# Macaca fascicularis STIM1 – Stromal interaction molecule 1

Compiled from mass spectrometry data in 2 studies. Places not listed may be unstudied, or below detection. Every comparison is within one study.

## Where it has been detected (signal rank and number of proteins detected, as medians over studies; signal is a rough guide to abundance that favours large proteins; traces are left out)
- cerebral cortex — #1900 of 5300 (1 study)
- liver — #2100 of 4300 (1 study)
- spinal cord — #2400 of 5200 (1 study)